**Equus caballus RPS7 (40S ribosomal protein S7)**

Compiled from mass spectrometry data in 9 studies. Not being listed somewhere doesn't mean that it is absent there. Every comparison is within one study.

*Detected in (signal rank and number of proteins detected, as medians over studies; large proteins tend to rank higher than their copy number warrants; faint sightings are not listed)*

• endometrium [rank 180 of 2000 (1 study)]
• articular cartilage [rank 230 of 3000 (1 study)]
• myofibroblasts [rank 540 of 3200 (1 study)]
• right ventricle [rank 660 of 4600 (1 study)]
• superficial digital flexor tendon [rank 670 of 4600 (1 study)]
• common digital extensor tendon [rank 640 of 3800 (1 study)]
• left atrium [rank 700 of 3800 (2 studies, 590 to 800)]
• yolk sac fluid [rank 290 of 660 (1 study)]
• left ventricle [rank 740 of 3600 (2 studies, 650 to 830)]
• deep digital flexor tendon [rank 790 of 3900 (1 study)]
• dental pulp [rank 390 of 880 (1 study)]
• right atrium [rank 840 of 3900 (2 studies, 710 to 960)]
• synovial fluid [rank 440 of 670 (1 study)]